RPS20, Small ribosomal subunit protein uS10, Oryctolagus cuniculus

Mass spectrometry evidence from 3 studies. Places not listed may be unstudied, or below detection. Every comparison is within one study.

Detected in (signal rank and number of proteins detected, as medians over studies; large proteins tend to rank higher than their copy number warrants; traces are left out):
  liver [#550 of 1100 (1 study)]
  liver (Oryctolagus cuniculus with Rabbit haemorrhagic disease virus) [#670 of 1200 (1 study)]
  heart left ventricle [#1500 of 4300 (1 study)]

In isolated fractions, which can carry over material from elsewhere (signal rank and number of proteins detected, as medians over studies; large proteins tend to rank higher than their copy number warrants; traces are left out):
  brain, extracellular vesicles [#390 of 1600 (1 study)]